# Chlorocebus sabaeus NMT2 (Glycylpeptide N-tetradecanoyltransferase)

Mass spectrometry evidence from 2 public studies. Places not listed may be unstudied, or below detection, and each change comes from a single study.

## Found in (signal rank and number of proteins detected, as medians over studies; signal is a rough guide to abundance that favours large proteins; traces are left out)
- COS-7 cells	rank 4200 of 7900 (1 study)
- Vero E6 cells (Chlorocebus sabaeus with Severe acute respiratory syndrome coronavirus 2)	rank 3700 of 6100 (1 study)
- Vero E6 cells	rank 3900 of 6100 (1 study)